**Macaca mulatta Leukocyte surface antigen CD47 (CD47)**

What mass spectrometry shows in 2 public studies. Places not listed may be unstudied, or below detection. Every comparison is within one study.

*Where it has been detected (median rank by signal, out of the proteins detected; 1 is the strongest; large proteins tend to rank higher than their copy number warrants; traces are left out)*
• frontal pole; rank 180 of 6000 (1 study)
• superior temporal gyrus; rank 230 of 6000 (1 study)
• supramarginal gyrus; rank 240 of 6200 (1 study)
• primary visual cortex; rank 140 of 1200 (1 study)
• entorhinal cortex; rank 160 of 1300 (1 study)
• lung; rank 380 of 6200 (1 study)
• hypothalamus; rank 400 of 6100 (1 study)
• aortic arch; rank 380 of 4800 (1 study)
• hippocampus; rank 420 of 5800 (1 study)
• spleen; rank 650 of 6400 (1 study)
• fallopian tube; rank 670 of 6400 (1 study)
• dorsolateral prefrontal cortex; rank 290 of 1100 (1 study)
• thymus; rank 750 of 6800 (1 study)
• femoral artery; rank 610 of 3500 (1 study)
• carotid artery; rank 770 of 4500 (1 study)
• uterus; rank 830 of 4800 (1 study)
• ovary; rank 810 of 4400 (1 study)
• femoral vein; rank 730 of 3300 (1 study)
• skin of back; rank 1200 of 5300 (1 study)
• duodenum; rank 1300 of 5900 (1 study)
• kidney; rank 1400 of 5900 (1 study)
• pituitary gland; rank 1600 of 7200 (1 study)
• facial skin; rank 1200 of 3400 (1 study)
• ileocecum; rank 1600 of 5300 (1 study)
• adrenal gland; rank 1900 of 7100 (1 study)
• stomach; rank 1900 of 6600 (1 study)
• liver; rank 1900 of 4900 (1 study)
• cecum; rank 2400 of 6500 (1 study)
• thyroid gland; rank 2100 of 5000 (1 study)
• heart; rank 1700 of 3300 (1 study)
• pancreas; rank 2400 of 5300 (1 study)

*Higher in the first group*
• elderly (23-27 years) vs juvenile (3 years) — aortic arch of female rhesus macaques — 2.1x (n=4)